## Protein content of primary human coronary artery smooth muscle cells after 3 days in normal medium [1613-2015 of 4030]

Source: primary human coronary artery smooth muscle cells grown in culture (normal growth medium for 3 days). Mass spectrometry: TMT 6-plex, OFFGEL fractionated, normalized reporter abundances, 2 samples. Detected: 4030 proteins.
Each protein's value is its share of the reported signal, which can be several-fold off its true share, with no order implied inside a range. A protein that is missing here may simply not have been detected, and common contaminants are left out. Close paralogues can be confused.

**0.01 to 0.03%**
gene name	description
A0A140VJM0	Testicular tissue protein Li 96
A0A140VK53	Testicular secretory protein Li 53
A0A140VKE7	Testis tissue sperm-binding protein Li 64n
A1KY36	Cell proliferation-inducing protein 41
A8K2X4	cDNA FLJ75401, highly similar to Homo sapiens endoglin (Osler-Rendu-Weber syndrome 1), mRNA
A8K594	cDNA FLJ77256, highly similar to Homo sapiens SH3-domain binding protein 4 (SH3BP4), mRNA
A8K651	cDNA FLJ75700, highly similar to Homo sapiens complement component 1, q subcomponent binding protein (C1QBP), nuclear gene encoding mitochondrial protein, mRNA
A8K7E0	Biglycan
A8K874	cDNA FLJ77588, highly similar to Homo sapiens MAK10 homolog, amino-acid N-acetyltransferase subunit, (S. cerevisiae) (MAK10), mRNA
AACS	Acetoacetyl-CoA synthetase
ABCA8	ATP-binding cassette sub-family A member 8
ABHD12	Lysophosphatidylserine lipase ABHD12
ABRAXAS2	BRISC complex subunit Abraxas 2
ACAD11	Acyl-CoA dehydrogenase family member 11
ACAD9	Complex I assembly factor ACAD9, mitochondrial
ACADM	Acyl-Coenzyme A dehydrogenase, C-4 to C-12 straight chain, isoform CRA_a
ACOT13	Acyl-coenzyme A thioesterase 13
ACSF2	Medium-chain acyl-CoA ligase ACSF2, mitochondrial
AGPAT3	1-acyl-sn-glycerol-3-phosphate acyltransferase gamma
AHR	Aryl hydrocarbon receptor, isoform CRA_a
AIDA	Axin interactor, dorsalization-associated protein
AKR7A2	Aflatoxin B1 aldehyde reductase member 2
ALDH4A1	Delta-1-pyrroline-5-carboxylate dehydrogenase, mitochondrial
AMPD3	AMP deaminase 3
APP	Amyloid beta A4 protein isoform a
APPL1	DCC-interacting protein 13-alpha
ARHGAP17	Rho GTPase-activating protein 17
ARHGAP29	ARHGAP29
ARHGEF2	Rho guanine nucleotide exchange factor 2
ARMCX1	Armadillo repeat-containing X-linked protein 1
ARMCX2	Armadillo repeat containing, X-linked 2, isoform CRA_a
ARMT1	Damage-control phosphatase ARMT1
ATG16L1	Autophagy-related protein 16-1
ATG3	Ubiquitin-like-conjugating enzyme ATG3
ATP5MG	ATP synthase F(0) complex subunit g, mitochondrial
AVEN	Cell death regulator Aven
B2R5W6	cDNA, FLJ92661, highly similar to Homo sapiens microtubule-associated protein, RP/EB family, member 3 (MAPRE3), mRNA
B2R6D4	Phosphomannomutase
B2R6F9	Non-specific serine/threonine protein kinase
B2R6L0	Tubulin beta chain
B2R6N9	cDNA, FLJ93042, highly similar to Homo sapiens signal sequence receptor, alpha (translocon-associated protein alpha) (SSR1), mRNA
B2R6X6	Peptidyl-prolyl cis-trans isomerase
B2R7R5	cDNA, FLJ93570, highly similar to Homo sapiens phosphoribosyl pyrophosphate synthetase-associated protein 2 (PRPSAP2), mRNA
B2R928	Mitogen-activated protein kinase kinase kinase kinase
B3GLCT	Beta-1,3-glucosyltransferase
B3KXW5	AP-1 complex subunit gamma
B3KY04	cDNA FLJ46506 fis, clone THYMU3030752, highly similar to BTB/POZ domain-containing protein KCTD12
B3KY60	cDNA FLJ16777 fis, clone BRHIP2029567, highly similar to Cell division cycle 5-like protein
B3KY63	cDNA FLJ16830 fis, clone UTERU3022536, highly similar to Chromodomain helicase-DNA-binding protein 4
B4GALT1	Beta-1,4-galactosyltransferase 1
B7Z6C9	Transmembrane 9 superfamily member
B7Z8W3	cDNA FLJ53272, highly similar to Homo sapiens LIM domain 7 (LMO7), mRNA
BICC1	Protein bicaudal C homolog 1
BICD2	Protein bicaudal D homolog 2
BLVRB	Flavin reductase (NADPH)
BOLA2	BolA-like protein 2
BROX	BRO1 domain-containing protein BROX
BST2	Bone marrow stromal antigen 2
CASK	Peripheral plasma membrane protein CASK
CAT	Catalase
CBSL	Cystathionine beta-synthase-like protein
CBX3	Chromobox homolog 3 (HP1 gamma homolog, Drosophila)
CD81	Tetraspanin
CD99L2	CD99 antigen-like 2, isoform CRA_d
CDC42BPA	Serine/threonine-protein kinase MRCK alpha
CDH2	Cadherin-2
CDK5	Cyclin-dependent kinase 5
CDV3	Protein CDV3 homolog
CELF2	CUGBP Elav-like family member 2
CHMP1B	Charged multivesicular body protein 1b
CHMP2A	Charged multivesicular body protein 2a
CLN5	Ceroid-lipofuscinosis neuronal protein 5
CLPX	ClpX caseinolytic peptidase X homolog (E. coli), isoform CRA_a
CLTA	Clathrin light chain A
CLTB	Clathrin light chain
CLUH	Clustered mitochondria protein homolog
COG4	Component of oligomeric golgi complex 4, isoform CRA_d
COG7	Conserved oligomeric Golgi complex subunit 7
COPE	Coatomer protein complex, subunit epsilon, isoform CRA_g
COPS6	COP9 signalosome complex subunit 6
CSNK2A1	CSNK2A1 protein
CSTB	CSTB protein
CSTF3	Cleavage stimulation factor subunit 3
CYGB	Cytoglobin
DDAH1	N(G),N(G)-dimethylarginine dimethylaminohydrolase 1
DDR2	Discoidin domain-containing receptor 2
DDX24	ATP-dependent RNA helicase DDX24
DDX3Y	DEAD (Asp-Glu-Ala-Asp) box polypeptide 3, Y-linked, isoform CRA_a
DDX42	ATP-dependent RNA helicase DDX42
DHRS7B	Dehydrogenase/reductase SDR family member 7B
DIAPH2	DIAPH2 protein
DNAJC1	DnaJ homolog subfamily C member 1
DNAJC2	DnaJ homolog subfamily C member 2
DNAJC5	DnaJ homolog subfamily C member 5
DNAJC8	DnaJ homolog subfamily C member 8
DNMBP	Dynamin-binding protein
DNPEP	Aspartyl aminopeptidase, isoform CRA_c
DOCK1	DOCK1
DRG1	Developmentally-regulated GTP-binding protein 1
DTD1	D-aminoacyl-tRNA deacylase
DYNLT1	Dynein light chain Tctex-type 1
EBNA1BP2	EBNA1 binding protein 2, isoform CRA_d
ECHDC1	Ethylmalonyl-CoA decarboxylase
EFL1	Elongation factor-like GTPase 1
EIF3F	Eukaryotic translation initiation factor 3 subunit F
EIF3S1	Eukaryotic translation initiation factor 3 subunit J
ENSA	Alpha-endosulfine
EOGT	EGF domain-specific O-linked N-acetylglucosamine transferase
ERGIC3	Endoplasmic reticulum-Golgi intermediate compartment protein 3
EWSR1	RNA-binding protein EWS
EXOC3	Exocyst complex component 3
FAH	Fumarylacetoacetase
FAM3C	Protein FAM3C
FARP1	FARP1
FAT1	Protocadherin Fat 1
FGD4	FYVE, RhoGEF and PH domain-containing protein 4
FNBP1	Formin-binding protein 1
FNDC3A	Fibronectin type-III domain-containing protein 3A
FNTA	Farnesyltransferase, CAAX box, alpha, isoform CRA_a
FTSJ3	pre-rRNA 2'-O-ribose RNA methyltransferase FTSJ3
GGA1	ADP-ribosylation factor-binding protein GGA1
GMDS	GDP-mannose 4,6 dehydratase
GMPR	GMP reductase 1
GNA11	Guanine nucleotide-binding protein subunit alpha-11
GOLGA2	Golgin subfamily A member 2
GPD1L	Glycerol-3-phosphate dehydrogenase 1-like protein
GPR116	G protein-coupled receptor 116, isoform CRA_a
GPS1	COP9 signalosome complex subunit 1
GPX4	Glutathione peroxidase
H1-0	Histone H1.0
H6PD	GDH/6PGL endoplasmic bifunctional protein
HACL1	2-hydroxyacyl-CoA lyase 1
HADH	Hydroxyacyl-coenzyme A dehydrogenase, mitochondrial
HDAC2	Histone deacetylase 2
HEL-S-283	Epididymis secretory protein Li 283
HEL-S-299	Abhydrolase domain containing 14B, isoform CRA_a
HPCAL1	HPCAL1 protein
HSPB7	Heat shock 27kDa protein family, member 7 (Cardiovascular), isoform CRA_c
HSPB8	Heat shock protein beta-8
HTATIP2	Protein HTATIP2
HTATSF1	17S U2 SnRNP complex component HTATSF1
IFI35	Interferon-induced 35 kDa protein
IFIT2	Interferon-induced protein with tetratricopeptide repeats 2
IKBKG	NF-kappa-B essential modulator
INPP5A	Inositol polyphosphate-5-phosphatase A
ITPR1	Inositol 1,4,5-trisphosphate-gated calcium channel ITPR1
JUP	Junction plakoglobin, isoform CRA_a
KIF3A	Kinesin-like protein
KRAS	V-Ki-ras2 Kirsten rat sarcoma viral oncogene homolog, isoform CRA_b
LACTB2	Endoribonuclease LACTB2
LGALS3BP	Galectin-3-binding protein
LGALS8	Galectin
LOXL2	Lysyl oxidase homolog 2
LXN	Latexin
LYN	Tyrosine-protein kinase Lyn
LYPLAL1	Lysophospholipase-like protein 1
MAPK9	Mitogen-activated protein kinase
MCU	Calcium uniporter protein, mitochondrial
MECP2	Methyl-CpG-binding protein 2
MGST1	Microsomal glutathione S-transferase 1, isoform CRA_a
MICU1	Calcium uptake protein 1, mitochondrial
MON2	Protein MON2 homolog
MPI	Mannose-6-phosphate isomerase
MRPL12	Large ribosomal subunit protein bL12m
MRPS31	Small ribosomal subunit protein mS31
MRTO4	mRNA turnover protein 4 homolog
MTOR	Serine/threonine-protein kinase mTOR
MYL6B	Myosin light chain 6B
NAGK	N-acetyl-D-glucosamine kinase
NDUFA7	NDUFA7 protein
NDUFA9	NADH dehydrogenase [ubiquinone] 1 alpha subcomplex subunit 9, mitochondrial
NDUFS3	NADH dehydrogenase [ubiquinone] iron-sulfur protein 3, mitochondrial
NDUFV2	NADH dehydrogenase [ubiquinone] flavoprotein 2, mitochondrial
NEFM	NEFM protein
NF2	Neurofibromin 2 (Bilateral acoustic neuroma), isoform CRA_a
NFASC	Neurofascin
NMD3	60S ribosomal export protein NMD3
NUP133	Nuclear pore complex protein Nup133
NUP214	Nucleoporin 214kDa, isoform CRA_b
NUP93	Nuclear pore complex protein Nup93
OAS3	2'-5'-oligoadenylate synthetase 3, 100kDa, isoform CRA_a
PABPN1	Polyadenylate-binding protein 2
PDCD11	Protein RRP5 homolog
PDHA1	Pyruvate dehydrogenase E1 component subunit alpha, somatic form, mitochondrial
PDXDC1	Pyridoxal-dependent decarboxylase domain-containing protein 1
PLBD2	Putative phospholipase B-like 2
PLCB3	1-phosphatidylinositol 4,5-bisphosphate phosphodiesterase beta-3
PLOD3	Multifunctional procollagen lysine hydroxylase and glycosyltransferase LH3
PLXNA3	Plexin-A3
PMPCB	Mitochondrial-processing peptidase subunit beta
PNN	Pinin
PNPLA6	Patatin-like phospholipase domain-containing protein 6
PPIG	Peptidyl-prolyl cis-trans isomerase G
PPIL1	Peptidyl-prolyl cis-trans isomerase-like 1
PPIP5K2	Inositol hexakisphosphate and diphosphoinositol-pentakisphosphate kinase
PPP1R21	Protein phosphatase 1 regulatory subunit 21
PPT1	Palmitoyl-protein thioesterase 1
PRKAG1	5'-AMP-activated protein kinase subunit gamma-1
PRKCD	Protein kinase C delta type
PRPF31	U4/U6 small nuclear ribonucleoprotein Prp31
PSMF1	Proteasome inhibitor PI31 subunit
PTPNS1	Protein tyrosine phosphatase, non-receptor type substrate 1, isoform CRA_a
PTRH2	Peptidyl-tRNA hydrolase 2, mitochondrial
PURB	Transcriptional regulator protein Pur-beta
PXN	Paxillin
PYCR1	Pyrroline-5-carboxylate reductase
Q6ZUY8	Lipase
Q86TY2	Full-length cDNA clone CS0DI035YL21 of Placenta of Homo sapiens (human)
Q99785	Tumor protein p53-inducible protein 11
Q9HC03	Dolichyl-phosphate beta-glucosyltransferase
RAB4A	RAB4A, member RAS oncogene family, isoform CRA_b
RAB9A	Ras-related protein Rab-9A
RABGAP1L	Rab GTPase-activating protein 1-like
RABGGTA	Geranylgeranyl transferase type-2 subunit alpha
RAD23A	RAD23 homolog A (S. cerevisiae), isoform CRA_a
RAE1	mRNA export factor RAE1
RALB	V-ral simian leukemia viral oncogene homolog B (Ras related GTP binding protein), isoform CRA_a
RANBP1	RAN binding protein 1, isoform CRA_g
RASA1	RAS p21 protein activator (GTPase activating protein) 1, isoform CRA_b
RBM17	RNA binding motif protein 17, isoform CRA_a
RBPMS	HCG2043421, isoform CRA_c
RIPK1	Receptor-interacting serine/threonine-protein kinase 1
RNMT	mRNA cap guanine-N(7) methyltransferase
RPAP3	RNA polymerase II-associated protein 3
RPL38	Large ribosomal subunit protein eL38
RUFY2	RUN and FYVE domain-containing protein 2
SCYL2	SCY1-like protein 2
SDSL	Serine dehydratase-like, isoform CRA_a
SEC11L1	Signal peptidase complex catalytic subunit SEC11
SEC16A	Protein transport protein Sec16A
SEC61A1	cDNA FLJ59739, highly similar to Protein transport protein Sec61 subunit alpha isoform 1
SETD7	Histone-lysine N-methyltransferase SETD7
SF3A2	SF3A2 protein
SLC12A4	Solute carrier family 12 member 4
SLC25A11	Mitochondrial 2-oxoglutarate/malate carrier protein
SLC33A1	Acetyl-coenzyme A transporter 1
SLFN5	Schlafen family member 5
SLIT3	Slit homolog 3 protein
SMARCA1	Probable global transcription activator SNF2L1
SMARCC2	SWI/SNF complex subunit SMARCC2
SNRPB	Small nuclear ribonucleoprotein-associated protein
SNRPD3	Small nuclear ribonucleoprotein Sm D3
SNTB1	Beta-1-syntrophin
SNTB2	Beta-2-syntrophin
SON	Protein SON
SPCS3	Signal peptidase complex subunit 3
SPR	Sepiapterin reductase
STAM2	Signal transducing adapter molecule 2
STARD5	StAR-related lipid transfer protein 5
STK3	Serine/threonine-protein kinase 3
SULT1B1	Sulfotransferase 1B1
TACC1	Transforming acidic coiled-coil-containing protein 1
TACO1	Translational activator of cytochrome c oxidase 1
TAX1BP1	Tax1-binding protein 1
TAX1BP3	Tax1-binding protein 3
TBC1D15	TBC1 domain family member 15
TBC1D5	TBC1 domain family, member 5, isoform CRA_a
TBC1D8B	TBC1 domain family member 8B
TBC1D9B	TBC1 domain family member 9B
TBCB	Tubulin-folding cofactor B
TBCE	Tubulin-specific chaperone E
TBL3	Transducin beta-like protein 3
TCIRG1	V-type proton ATPase subunit a
THYN1	Thymocyte nuclear protein 1, isoform CRA_a
TMCO1	Calcium load-activated calcium channel
TMED9	Transmembrane emp24 domain-containing protein 9
TMEM2	Transmembrane protein 2, isoform CRA_b
TOR1B	Torsin-1B
TRG14	Transformation-related protein 14
TRIM21	E3 ubiquitin-protein ligase TRIM21
TRIM22	E3 ubiquitin-protein ligase TRIM22
TRNT1	tRNA nucleotidyl transferase, CCA-adding, 1, isoform CRA_b
TSPAN8	Tetraspanin-8
TTC9C	Tetratricopeptide repeat protein 9C
TXNDC9	Thioredoxin domain-containing protein 9
U2AF1	U2 small nuclear RNA auxillary factor 1 isoform a
UBE2O	(E3-independent) E2 ubiquitin-conjugating enzyme
UBE2Z	Ubiquitin-conjugating enzyme E2 Z
UBTF	Nucleolar transcription factor 1
UFSP2	Ufm1-specific protease 2
UQCRFS1	Cytochrome b-c1 complex subunit Rieske, mitochondrial
USP10	Ubiquitin carboxyl-terminal hydrolase 10
USP47	Ubiquitin carboxyl-terminal hydrolase 47
USP53	Ubiquitin carboxyl-terminal hydrolase 53
VPS50	Syndetin
WASH	Actin nucleation promoting factor
WBP11	WW domain binding protein 11, isoform CRA_a
YTHDF3	YTH domain-containing family protein 3
ZC3H15	Zinc finger CCCH domain-containing protein 15
ZC3H7A	Zinc finger CCCH domain-containing protein 7A
ZFR	Zinc finger RNA binding protein
ZNF638	Zinc finger protein 638
ZNFX1	Zinc finger, NFX1-type containing 1, isoform CRA_b
ZPR1	Zinc finger protein ZPR1

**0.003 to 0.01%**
id	protein name
A0A140VJP2	Methionine adenosyltransferase 2 subunit beta
A0A1U9X8P6	Tripartite motif-containing protein 26
A8K588	cDNA FLJ76823, highly similar to Homo sapiens splicing factor, arginine/serine-rich 6 (SFRS6), mRNA
A8K6K2	cDNA FLJ75877, highly similar to Homo sapiens 5'-nucleotidase, cytosolic II (NT5C2), mRNA
A8K8X0	cDNA FLJ75187, highly similar to Homo sapiens nap1 P120
ABR	Active breakpoint cluster region-related protein
ADA	Adenosine deaminase
ADSL	Adenylosuccinate lyase
ARL1	ADP-ribosylation factor-like protein 1
ATP6V0A2	V-type proton ATPase 116 kDa subunit a 2
B0FTY2	NudC-like protein
B2R673	Dihydrolipoamide acetyltransferase component of pyruvate dehydrogenase complex
B2R7U4	Heme oxygenase
B2RD19	cDNA, FLJ96419, highly similar to Homo sapiens fructosamine-3-kinase-related protein (FN3KRP), mRNA
B3KRW4	cDNA FLJ34980 fis, clone OCBBF2000522, highly similar to Rab GTPase-binding effector protein 2
B4DJV9	cDNA FLJ60607, highly similar to Acyl-protein thioesterase 1
B4DM85	Kinesin-like protein
B4E2I9	cDNA FLJ55486, highly similar to Semaphorin-3C
BAG6	Large proline-rich protein BAG6
C0LQF2	Deoxyribonuclease II
C1GALT1	Glycoprotein-N-acetylgalactosamine 3-beta-galactosyltransferase 1
CALCOCO2	Calcium-binding and coiled-coil domain-containing protein 2
COMMD6	COMM domain-containing protein 6
COPS7A	COP9 signalosome complex subunit 7a
COPZ2	Coatomer subunit zeta-2
CRK	V-crk sarcoma virus CT10 oncogene-like protein isoform 1
CRKL	Crk-like protein
CUL4A	Cullin-4A
CYB5A	Cytochrome b5
DBT	Lipoamide acyltransferase component of branched-chain alpha-keto acid dehydrogenase complex, mitochondrial
DCTD	Deoxycytidylate deaminase
DENND10	DENN domain-containing protein 10
DKFZp686C1054	THUMP domain-containing protein 1
DPM1	Dolichol-phosphate mannosyltransferase subunit 1
DYSF	Dysferlin
EHD3	EH domain-containing protein 3
FAHD2A	Fumarylacetoacetate hydrolase domain containing 2A, isoform CRA_a
FAM162A	Protein FAM162A
GCLM	Glutamate--cysteine ligase regulatory subunit
GMPPA	GDP-mannose pyrophosphorylase A, isoform CRA_a
hCG_1821276	HCG1821276, isoform CRA_a
HNRNPH2	Heterogeneous nuclear ribonucleoprotein H2
IDH3B	Isocitrate dehydrogenase
IGBP1	Immunoglobulin-binding protein 1
IL1B	Interleukin-1 beta
IMPDH	Inosine-5'-monophosphate dehydrogenase
IREB2	Iron-responsive element binding protein 2, isoform CRA_a
KANK2	KN motif and ankyrin repeat domain-containing protein 2
KRT7	Keratin, type II cytoskeletal 7
LARP4	La-related protein 4
LYAR	Cell growth-regulating nucleolar protein
MAK16	Protein MAK16 homolog
MCCC2	Methylcrotonoyl-CoA carboxylase beta chain, mitochondrial
MDK	Midkine
MPZL1	Myelin protein zero-like 1, isoform CRA_b
MRPL3	39S ribosomal protein L3, mitochondrial
MRPL9	Large ribosomal subunit protein bL9m
MRPS5	Small ribosomal subunit protein uS5m
NAT10	RNA cytidine acetyltransferase
NDUFB9	NADH dehydrogenase [ubiquinone] 1 beta subcomplex subunit 9
NFKB2	Nuclear factor NF-kappa-B p100 subunit
NUDCD1	NudC domain-containing protein 1
OCRL	Inositol polyphosphate 5-phosphatase OCRL
OSMR	Oncostatin-M-specific receptor subunit beta
P3H3	Prolyl 3-hydroxylase 3
PAM	Peptidyl-glycine alpha-amidating monooxygenase
PCYT2	Ethanolamine-phosphate cytidylyltransferase
PDS5B	Sister chromatid cohesion protein PDS5 homolog B
PES1	Pescadillo homolog
PEX14	Peroxisomal membrane protein PEX14
PKN2	Serine/threonine-protein kinase N2
PLAT	Plasminogen activator
PLSCR1	Phospholipid scramblase 1
PMPCA	Mitochondrial-processing peptidase subunit alpha
PPP6R3	Serine/threonine-protein phosphatase 6 regulatory subunit 3
PRKRA	Interferon-inducible double-stranded RNA-dependent protein kinase activator A
PSIP1	PC4 and SFRS1-interacting protein
PUM3	Pumilio homolog 3
PWP1	Periodic tryptophan protein 1 homolog
Q59E90	Alpha-mannosidase
Q6ZMU0	Delta-aminolevulinic acid dehydratase
QNG1	Queuosine 5'-phosphate N-glycosylase/hydrolase
RUFY3	Protein RUFY3
RWDD1	RWD domain-containing protein 1
SEC14L2	SEC14-like 2 (S. cerevisiae), isoform CRA_b
SELENBP1	Methanethiol oxidase
SEPTIN8	Septin-8
SLC17A5	Solute carrier family 17 (Anion/sugar transporter), member 5, isoform CRA_a
SLC25A20	Mitochondrial carnitine/acylcarnitine carrier protein
SNCA	Alpha-synuclein
SNX4	Sorting nexin-4
SRA1	Steroid receptor RNA activator 1, isoform CRA_a
STX18	Syntaxin-18
STX5	Syntaxin-5
STXBP2	Syntaxin-binding protein 2
SULF1	Extracellular sulfatase
TAOK1	TAO kinase 1, isoform CRA_a
TBC1D2B	TBC1 domain family member 2B
TMED5	Transmembrane emp24 domain-containing protein 5
TRIM32	Tripartite motif-containing 32, isoform CRA_a
TTLL12	Tubulin tyrosine ligase-like family, member 12, isoform CRA_a
TUBA4A	Tubulin alpha-4A chain
U2SURP	U2 snRNP-associated SURP motif-containing protein
UAP1L1	UDP-N-acetylhexosamine pyrophosphorylase-like protein 1
UBA5	Ubiquitin-like modifier-activating enzyme 5
UBE2L6	Ubiquitin/ISG15-conjugating enzyme E2 L6
UBE2R2	Ubiquitin-conjugating enzyme E2 R2
VPS13A	Intermembrane lipid transfer protein VPS13A
ZNF326	DBIRD complex subunit ZNF326